== Bacillus subtilis rbgA – Ribosome biogenesis GTPase A ==

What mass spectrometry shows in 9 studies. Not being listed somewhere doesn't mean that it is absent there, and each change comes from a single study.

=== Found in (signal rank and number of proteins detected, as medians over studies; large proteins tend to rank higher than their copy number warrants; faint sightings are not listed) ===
- cultured cells | #500 of 1700 (6 studies, 190 to 880)
- pellicle biofilm | #790 of 2500 (1 study)
- spores | #600 of 1300 (1 study)
- spores and germinating cells | #750 of 1500 (1 study)

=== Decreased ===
- transition phase vs late exponential phase, wild type, in Bacillus subtilis 168 cells grown in LB: 1.6-fold (n=4)